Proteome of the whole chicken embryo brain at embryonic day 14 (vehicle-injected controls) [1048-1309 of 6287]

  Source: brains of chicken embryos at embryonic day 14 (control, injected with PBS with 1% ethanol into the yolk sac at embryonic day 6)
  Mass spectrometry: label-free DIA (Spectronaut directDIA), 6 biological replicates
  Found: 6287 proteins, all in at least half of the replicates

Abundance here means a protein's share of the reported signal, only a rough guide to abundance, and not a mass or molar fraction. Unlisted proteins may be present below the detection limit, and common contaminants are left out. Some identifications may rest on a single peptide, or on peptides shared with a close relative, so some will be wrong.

1048. NAE1 – NEDD8-activating enzyme E1 regulatory subunit — 0.017%
1049. A0A1D5PL70 – Melanoma cell adhesion molecule — 0.017%
1050. SYN2 – Synapsin II — 0.017%
1051. MRPL12 – Mitochondrial ribosomal protein L12 — 0.017%
1052. SHTN1 – Shootin-1 — 0.017%
1053. ALDH7A1 – aldehyde dehydrogenase (NAD(+)) — 0.017%
1054. GPD2 – Glycerol-3-phosphate dehydrogenase — 0.017%
1055. SLC17A6 – Solute carrier family 17 member 6 — 0.017%
1056. HGS – Hepatocyte growth factor-regulated tyrosine kinase substrate — 0.017%
1057. UFM1 – Ubiquitin-fold modifier 1 — 0.016%
1058. MAT2L2 – S-adenosylmethionine synthase — 0.016%
1059. XPO1 – Exportin 1 — 0.016%
1060. CATHL2 – Cathelicidin-2 — 0.016%
1061. A0A8V0XGA7 – phenylalanine--tRNA ligase — 0.016%
1062. A0A8V0X2U7 – FACT complex subunit — 0.016%
1063. KPNA3 – Importin subunit alpha — 0.016%
1064. HDGFRP3 – HDGF like 3 — 0.016%
1065. AHCYL2 – Adenosylhomocysteinase like 2 — 0.016%
1066. TRIM3 – RING-type E3 ubiquitin transferase — 0.016%
1067. DCPS – m7GpppX diphosphatase — 0.016%
1068. CHMP6 – Charged multivesicular body protein 6 — 0.016%
1069. COPS4 – COP9 signalosome complex subunit 4 — 0.016%
1070. DNAJB11 – DnaJ heat shock protein family (Hsp40) member B11 — 0.016%
1071. COPG2 – Coatomer subunit gamma — 0.016%
1072. ARL6IP5 – PRA1 family protein 3 — 0.016%
1073. VAMP2 – Uncharacterized protein — 0.016%
1074. NCAM2 – Neural cell adhesion molecule 2 — 0.016%
1075. EIF3F – Eukaryotic translation initiation factor 3 subunit F — 0.016%
1076. KHDRBS1 – KH RNA binding domain containing, signal transduction associated 1 — 0.016%
1077. RPN2 – Dolichyl-diphosphooligosaccharide--protein glycosyltransferase subunit 2 — 0.016%
1078. LOC107050614 – Prefoldin subunit 6 — 0.016%
1079. APOA4 – Apolipoprotein A4 — 0.016%
1080. ADD3 – Adducin 3 (gamma) — 0.016%
1081. NAV1 – Neuron navigator 1 — 0.016%
1082. CSPG5 – Chondroitin sulfate proteoglycan 5 — 0.016%
1083. GNG7 – Guanine nucleotide-binding protein subunit gamma — 0.016%
1084. AP3D1 – Adaptor related protein complex 3 subunit delta 1 — 0.016%
1085. RBM12 – RNA binding motif protein 12 — 0.016%
1086. CLASP1 – Cytoplasmic linker associated protein 1 — 0.016%
1087. BTF3L4 – Transcription factor BTF3 — 0.016%
1088. DENR – Density-regulated protein — 0.016%
1089. ALCAM – CD166 antigen — 0.016%
1090. RYR2 – Ryanodine receptor 2 — 0.016%
1091. ARHGDIB – Rho GDP dissociation inhibitor beta — 0.016%
1092. SLC27A4 – Solute carrier family 27 member 4 — 0.016%
1093. CPE – Carboxypeptidase E — 0.016%
1094. NEGR1 – Neuronal growth regulator 1 — 0.016%
1095. OLFM1 – Noelin — 0.016%
1096. MT-ND1 – NADH-ubiquinone oxidoreductase chain 1 — 0.016%
1097. PIP4K2A – Phosphatidylinositol-5-phosphate 4-kinase type 2 alpha — 0.016%
1098. WDR47 – WD repeat domain 47 — 0.016%
1099. PGM3 – Phosphoacetylglucosamine mutase — 0.016%
1100. MT-ATP8 – ATP synthase F(0) complex subunit 8 — 0.016%
1101. SLC1A4 – Amino acid transporter — 0.016%
1102. LOC107050579 – Malic enzyme — 0.016%
1103. COPE – Coatomer subunit epsilon — 0.016%
1104. TBCC – Tubulin folding cofactor C — 0.016%
1105. MPI – Mannose-6-phosphate isomerase — 0.016%
1106. CHMP4B – Charged multivesicular body protein 4b — 0.016%
1107. RPL35A – Large ribosomal subunit protein eL33 — 0.016%
1108. PMM2 – Phosphomannomutase — 0.016%
1109. PSMF1 – Proteasome inhibitor PI31 subunit — 0.016%
1110. ME1 – Malic enzyme — 0.016%
1111. CPT1A – carnitine O-palmitoyltransferase — 0.016%
1112. SSB – Sjogren syndrome antigen B — 0.016%
1113. CKAP5 – Cytoskeleton associated protein 5 — 0.016%
1114. CELF6 – CUGBP Elav-like family member 6 — 0.016%
1115. CTSB – Cathepsin B — 0.016%
1116. OGDH – oxoglutarate dehydrogenase (succinyl-transferring) — 0.016%
1117. NDUFB9 – NADH dehydrogenase [ubiquinone] 1 beta subcomplex subunit 9 — 0.016%
1118. STAU2 – Double-stranded RNA-binding protein Staufen homolog 2 — 0.016%
1119. PNN – Pinin — 0.016%
1120. ERH – Enhancer of rudimentary homolog — 0.016%
1121. ITGB1 – Integrin beta — 0.016%
1122. LRPAP1 – LDL receptor related protein associated protein 1 — 0.016%
1123. GRB2 – Growth factor receptor-bound protein 2 — 0.016%
1124. GPX4 – Glutathione peroxidase — 0.016%
1125. SOD2 – Superoxide dismutase — 0.015%
1126. HDAC2 – Histone deacetylase 2 — 0.015%
1127. KRT75L4 – IF rod domain-containing protein — 0.015%
1128. TOMM5 – Translocase of outer mitochondrial membrane 5 — 0.015%
1129. TRAPPC3 – Trafficking protein particle complex subunit 3 — 0.015%
1130. TXNL1 – Uncharacterized protein — 0.015%
1131. PPP2R5E – Serine/threonine protein phosphatase 2A regulatory subunit — 0.015%
1132. AKR7A2 – Aldo-keto reductase family 7 like (gene/pseudogene) — 0.015%
1133. ACSL1 – Long-chain-fatty-acid--CoA ligase — 0.015%
1134. MCTS1 – Malignant T-cell-amplified sequence 1 — 0.015%
1135. GRM5 – Glutamate receptor, metabotropic 5 — 0.015%
1136. LARS – leucine--tRNA ligase — 0.015%
1137. ZNF207 – Zinc finger protein 207 — 0.015%
1138. TUBA1A – Tubulin alpha-1A chain — 0.015%
1139. MRPL57 – Histone deacetylase complex subunit SAP18 — 0.015%
1140. GSPT2 – G1 to S phase transition 2 — 0.015%
1141. XPO7 – Exportin-7 — 0.015%
1142. CRYM – Ketimine reductase mu-crystallin — 0.015%
1143. YES1 – Tyrosine-protein kinase Yes — 0.015%
1144. A0A8V0X2C5 – Neutral alpha-glucosidase AB — 0.015%
1145. PGRMC2 – Progesterone receptor membrane component 2 — 0.015%
1146. RTCB – RNA-splicing ligase RtcB homolog — 0.015%
1147. NCS1 – Neuronal calcium sensor 1 — 0.015%
1148. CEP170 – Centrosomal protein 170 — 0.015%
1149. RPL34 – 60S ribosomal protein L34 — 0.015%
1150. TSPAN7 – Tetraspanin — 0.015%
1151. MBP – Myelin basic protein — 0.015%
1152. ARFGAP1 – ADP ribosylation factor GTPase activating protein 1 — 0.015%
1153. LANCL2 – LanC like 2 — 0.015%
1154. OPA1 – Dynamin-like 120 kDa protein, mitochondrial — 0.015%
1155. NMRAL1 – NmrA-like family domain-containing protein 1 — 0.015%
1156. SEC23A – Protein transport protein SEC23 — 0.015%
1157. HDHD3 – Delta-aminolevulinic acid dehydratase — 0.015%
1158. LYPLA1 – palmitoyl-protein hydrolase — 0.015%
1159. NDUFB5 – NADH dehydrogenase [ubiquinone] 1 beta subcomplex subunit 5, mitochondrial — 0.015%
1160. BHMT2 – Hcy-binding domain-containing protein — 0.015%
1161. DAAM1 – Dishevelled associated activator of morphosis 1 — 0.015%
1162. NAA15 – N-alpha-acetyltransferase 15, NatA auxiliary subunit — 0.015%
1163. RAB21 – Ras-related protein Rab-21 — 0.015%
1164. MTHFD1 – C-1-tetrahydrofolate synthase, cytoplasmic — 0.015%
1165. LNPK – Endoplasmic reticulum junction formation protein lunapark — 0.015%
1166. EPN2 – Epsin 2 — 0.015%
1167. APOBEC4 – Apolipoprotein B mRNA editing enzyme catalytic polypeptide like 4 — 0.015%
1168. SRPK2 – SRSF protein kinase 2 — 0.015%
1169. SEC13 – SEC13 homolog, nuclear pore and COPII coat complex component — 0.015%
1170. HECW2 – HECT-type E3 ubiquitin transferase — 0.015%
1171. WDR37 – WD repeat domain 37 — 0.015%
1172. NUFIP2 – Nuclear FMR1 interacting protein 2 — 0.015%
1173. PPP3CB – Serine/threonine-protein phosphatase — 0.015%
1174. LSM12 – Protein LSM12 — 0.015%
1175. DCTN4 – Dynactin subunit 4 — 0.015%
1176. OSBP – Oxysterol-binding protein — 0.015%
1177. OGT – UDP-N-acetylglucosamine--peptide N-acetylglucosaminyltransferase 110 kDa subunit — 0.015%
1178. PTGR1 – Prostaglandin reductase 1 — 0.015%
1179. ACAD9 – Acyl-CoA dehydrogenase family member 9 — 0.015%
1180. TMEM33 – Transmembrane protein 33 — 0.015%
1181. NDUFS4 – NADH dehydrogenase [ubiquinone] iron-sulfur protein 4, mitochondrial — 0.015%
1182. RNPS1 – RNA binding protein with serine rich domain 1 — 0.015%
1183. RAC1 – Ras-related C3 botulinum toxin substrate 1 (rho family, small GTP binding protein Rac1) — 0.015%
1184. AIRC – Multifunctional protein ADE2 — 0.015%
1185. TP53I11 – Tumor protein p53-inducible protein 11 — 0.015%
1186. CSDC2 – Cold shock domain containing C2 — 0.015%
1187. COX7C – Cytochrome c oxidase subunit 7C — 0.015%
1188. RABIF – RAB interacting factor — 0.015%
1189. SFXN3 – Sidoreflexin — 0.015%
1190. COX7B – Cytochrome c oxidase subunit 7B — 0.015%
1191. HRAS – GTPase HRas — 0.015%
1192. DIP2B – Disco interacting protein 2 homolog B — 0.015%
1193. SLC7A5 – Large neutral amino acids transporter small subunit 1 — 0.015%
1194. SLC32A1 – Solute carrier family 32 member 1 — 0.015%
1195. NECAP1 – NECAP endocytosis associated 1 — 0.015%
1196. PSMB3 – Proteasome subunit beta type-3 — 0.015%
1197. ADH1 – Alcohol dehydrogenase 1 — 0.015%
1198. NUTF2 – Nuclear transport factor 2 — 0.015%
1199. VPS4A – vesicle-fusing ATPase — 0.014%
1200. NIPSNAP3A – NIPSNAP domain-containing protein — 0.014%
1201. PRPSAP2 – Phosphoribosyl pyrophosphate synthase-associated protein 2 — 0.014%
1202. PGP – Phosphoglycolate phosphatase — 0.014%
1203. ECI1 – Enoyl-CoA delta isomerase 1 — 0.014%
1204. DCBLD2 – Discoidin, CUB and LCCL domain containing 2 — 0.014%
1205. STOML2 – Stomatin like 2 — 0.014%
1206. RAB5C – Ras-related protein Rab-5C — 0.014%
1207. HSD17B4 – 17-beta-hydroxysteroid dehydrogenase type IV — 0.014%
1208. TIMM13 – Mitochondrial import inner membrane translocase subunit — 0.014%
1209. VPS26B – VPS26, retromer complex component B — 0.014%
1210. POLR2B – DNA-directed RNA polymerase subunit beta — 0.014%
1211. ACIN1 – SAP domain-containing protein — 0.014%
1212. UQCRQ – Cytochrome b-c1 complex subunit 8 — 0.014%
1213. TARDBP – TAR DNA-binding protein 43 — 0.014%
1214. EPHA5 – receptor protein-tyrosine kinase — 0.014%
1215. USP10 – Ubiquitin carboxyl-terminal hydrolase 10 — 0.014%
1216. SNRNP200 – Activating signal cointegrator 1 complex subunit 3 — 0.014%
1217. NDUFB3 – NADH dehydrogenase [ubiquinone] 1 beta subcomplex subunit 3 — 0.014%
1218. PPP1R9A – Protein phosphatase 1 regulatory subunit 9A — 0.014%
1219. LOC107049543 – Purine rich element binding protein B — 0.014%
1220. ABI2 – Abl interactor 2 — 0.014%
1221. MON2 – Protein MON2 homolog — 0.014%
1222. NDUFS7 – NADH dehydrogenase [ubiquinone] iron-sulfur protein 7, mitochondrial — 0.014%
1223. DNPEP – Aspartyl aminopeptidase — 0.014%
1224. ATL1 – Atlastin GTPase 1 — 0.014%
1225. BCAT1 – Branched-chain-amino-acid aminotransferase — 0.014%
1226. SLC9B2 – Cation/H+ exchanger domain-containing protein — 0.014%
1227. TMED10 – Transmembrane p24 trafficking protein 10 — 0.014%
1228. TPD52 – Tumor protein D52 — 0.014%
1229. LARP1 – La ribonucleoprotein 1, translational regulator — 0.014%
1230. CYB5B – Cytochrome b5 type B — 0.014%
1231. VPS29 – Vacuolar protein sorting-associated protein 29 — 0.014%
1232. CLVS2 – Clavesin 2 — 0.014%
1233. MAP7D2 – MAP7 domain containing 2 — 0.014%
1234. CSNK2B – Casein kinase II subunit beta — 0.014%
1235. UQCR10 – Complex III subunit 9 — 0.014%
1236. ABR – Active breakpoint cluster region-related protein — 0.014%
1237. DMXL2 – Dmx like 2 — 0.014%
1238. M6PR – Mannose-6-phosphate receptor, cation dependent — 0.014%
1239. RPL21 – 60S ribosomal protein L21 — 0.014%
1240. GPS1 – G protein pathway suppressor 1 — 0.014%
1241. PPP1CC – Serine/threonine-protein phosphatase — 0.014%
1242. PPT1 – Palmitoyl-protein thioesterase 1 — 0.014%
1243. DOCK1 – Dedicator of cytokinesis 1 — 0.014%
1244. MTURN – Maturin — 0.014%
1245. MGEA5 – Meningioma expressed antigen 5 (hyaluronidase) — 0.014%
1246. DCTN3 – Dynactin subunit 3 — 0.014%
1247. RPL39 – Large ribosomal subunit protein eL39 — 0.014%
1248. KPNA6 – Importin subunit alpha — 0.014%
1249. YKT6 – YKT6 v-SNARE homolog (S. cerevisiae) — 0.014%
1250. SF3B6 – Splicing factor 3b subunit 6 — 0.014%
1251. MVD – Diphosphomevalonate decarboxylase — 0.014%
1252. A0A8V0XZ67 – Proteasome alpha-type subunits domain-containing protein — 0.014%
1253. RPS27 – 40S ribosomal protein S27 — 0.014%
1254. OXSR1 – non-specific serine/threonine protein kinase — 0.014%
1255. CDH2 – Cadherin-2 — 0.014%
1256. HADHA – enoyl-CoA hydratase — 0.014%
1257. MTA2 – Metastasis associated 1 family member 2 — 0.013%
1258. GEMIN5 – Gem nuclear organelle associated protein 5 — 0.013%
1259. ABCE1 – ATP binding cassette subfamily E member 1 — 0.013%
1260. PRKCA – Protein kinase C — 0.013%
1261. RAB3C – Ras-related protein Rab-3 — 0.013%
1262. SEC24C – SC24C protein — 0.013%
1263. PDX1 – Uncharacterized protein — 0.013%
1264. TSSC1 – Tumor suppressing subtransferable candidate 1 — 0.013%
1265. TARS – threonine--tRNA ligase — 0.013%
1266. ALDH4A1 – Multifunctional fusion protein — 0.013%
1267. GLS2 – glutaminase — 0.013%
1268. VPS45 – Vacuolar protein sorting 45 homolog — 0.013%
1269. NEFH – Neurofilament heavy chain — 0.013%
1270. ADO – 2-aminoethanethiol dioxygenase — 0.013%
1271. LOC107051263 – Fibronectin type III and SPRY domain containing 1 — 0.013%
1272. AP3B2 – AP-3 complex subunit beta — 0.013%
1273. LOC772071 – Prefoldin subunit 3 — 0.013%
1274. IGBP1 – Immunoglobulin-binding protein 1 — 0.013%
1275. LUC7L2 – LUC7 like 2, pre-mRNA splicing factor — 0.013%
1276. EIF3L – Eukaryotic translation initiation factor 3 subunit L — 0.013%
1277. GIT1 – G protein-coupled receptor kinase interacting ArfGAP 1 — 0.013%
1278. BCLAF1 – BCL2 associated transcription factor 1 — 0.013%
1279. AGAP3 – ArfGAP with GTPase domain, ankyrin repeat and PH domain 3 — 0.013%
1280. RARS – Arginine--tRNA ligase, cytoplasmic — 0.013%
1281. CLIC6 – Chloride intracellular channel protein — 0.013%
1282. PPP2R5C – Protein phosphatase 2 regulatory subunit B'gamma — 0.013%
1283. SCG2 – Secretogranin II — 0.013%
1284. GDAP1L1 – Ganglioside induced differentiation associated protein 1 like 1 — 0.013%
1285. FLNB – Filamin B — 0.013%
1286. WARS – Tryptophan--tRNA ligase, cytoplasmic — 0.013%
1287. EIF4EBP3 – Ankyrin repeat and KH domain containing 1 — 0.013%
1288. A0A8V0X4N2 – Eukaryotic translation initiation factor 3 subunit C N-terminal domain-containing protein — 0.013%
1289. UQCRHL – Cytochrome b-c1 complex subunit 6 — 0.013%
1290. PLPP3 – Phospholipid phosphatase 3 — 0.013%
1291. FXR1 – FMR1 autosomal homolog 1 — 0.013%
1292. CHCHD6 – MICOS complex subunit MIC25 — 0.013%
1293. SAMM50 – SAMM50 sorting and assembly machinery component — 0.013%
1294. NHERF1 – Na(+)/H(+) exchange regulatory cofactor NHE-RF1 — 0.013%
1295. ERC1 – ELKS/RAB6-interacting/CAST family member 1 — 0.013%
1296. TMSB4Y – Thymosin beta — 0.013%
1297. CYTH1 – Cytohesin 1 — 0.013%
1298. NDUFS2 – NADH dehydrogenase [ubiquinone] iron-sulfur protein 2, mitochondrial — 0.013%
1299. GSR – Glutathione reductase — 0.013%
1300. CNN3 – Calponin — 0.013%
1301. ADSS2 – Adenylosuccinate synthetase isozyme 2 — 0.013%
1302. APOO – MICOS complex subunit — 0.013%
1303. VCL – Vinculin — 0.013%
1304. EIF6 – Eukaryotic translation initiation factor 6 — 0.013%
1305. PITPNM1 – Phosphatidylinositol transfer protein membrane associated 1 — 0.013%
1306. FNBP1L – Formin-binding protein 1-like — 0.013%
1307. IGF2BP3 – Insulin-like growth factor 2 mRNA-binding protein 3 — 0.013%
1308. SCAMP2 – Secretory carrier-associated membrane protein — 0.013%
1309. CCAR1 – Cell division cycle and apoptosis regulator 1 — 0.013%